# Arabidopsis thaliana DAP LL-diaminopimelate aminotransferase, chloroplastic

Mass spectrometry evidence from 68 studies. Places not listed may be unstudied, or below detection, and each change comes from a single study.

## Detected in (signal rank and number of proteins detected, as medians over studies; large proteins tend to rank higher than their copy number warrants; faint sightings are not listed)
- shoot; no. 250 of 4100 (6 studies, 150 to 590)
- seedling; no. 330 of 3900 (20 studies, middle half 290 to 530)
- leaf epidermis; no. 330 of 3700 (1 study)
- rosette; no. 290 of 2500 (5 studies, 190 to 600)
- leaf epidermis (Arabidopsis thaliana with Fusarium graminearum); no. 410 of 3600 (1 study)
- cell suspension culture; no. 530 of 4800 (1 study)
- cultured cells; no. 470 of 3500 (3 studies, 340 to 800)
- seedling (Arabidopsis thaliana with Actinacidiphila cocklensis); no. 430 of 2400 (1 study)
- whole plant; no. 600 of 4600 (5 studies, 240 to 1600)
- seedling (Arabidopsis thaliana with Actinacidiphila bryophytorum); no. 440 of 2400 (1 study)
- leaf; no. 450 of 2300 (16 studies, middle half 320 to 550)
- root; no. 660 of 4800 (7 studies, 280 to 930)
- seed; no. 930 of 4600 (2 studies, 780 to 1100)
- mature pollen; no. 1100 of 3700 (1 study)
- embryo; no. 960 of 1900 (1 study)
- dry seed; no. 1300 of 2800 (1 study)

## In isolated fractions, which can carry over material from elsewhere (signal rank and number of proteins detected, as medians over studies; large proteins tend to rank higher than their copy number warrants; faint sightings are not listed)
- leaf, ammonium sulfate fraction; no. 98 of 1300 (1 study)
- hypocotyl, cytosol; no. 230 of 2900 (1 study)
- leaf apoplast, apoplastic fluid; no. 180 of 1800 (1 study)
- cotyledon, soluble fraction; no. 240 of 1800 (1 study)
- leaf, apoplastic fluid; no. 200 of 1300 (1 study)
- leaf apoplast, apoplastic fluid (Arabidopsis thaliana with Albugo laibachii); no. 270 of 2000 (1 study)
- leaf apoplast, apoplastic fluid (Arabidopsis thaliana with Albugo candida); no. 330 of 2000 (1 study)
- cell suspension culture, soluble fraction; no. 640 of 6000 (1 study)
- seed, monosomes; no. 1400 of 6300 (1 study)

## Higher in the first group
- roots of 11-day-old Arabidopsis thaliana seedlings; 10 mM KNO3 vs 1 mM KNO3, in Col-0 wild type: 1.5× (n=4)
- seeds of Arabidopsis thaliana Col-0; 48 h vs 26 h after imbibition: 2.9× (n=3)
- whole seedlings of Arabidopsis thaliana Col-0 grown 3 days in the dark; 72 h white light vs 0 h (etiolated): 1.5× (n=3)

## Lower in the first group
- Arabidopsis thaliana plants; nitrogen starvation vs control with nitrogen, in atg5 knockout: 1.8× (n=4)
- Arabidopsis thaliana plants; nitrogen starvation vs control with nitrogen, in atg7 knockout: 1.9× (n=4)
- Arabidopsis thaliana plants; nitrogen starvation vs control with nitrogen, in atg8 nine-gene mutant: 1.7× (n=4)

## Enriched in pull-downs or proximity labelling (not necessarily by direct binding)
- miniTurbo proximity-labelling pull-downs from Arabidopsis thaliana seedlings; NRL5 P335L-miniTurbo pull-down vs promoter-only YFP-miniTurbo, both on control plates: 2.1× (n=6)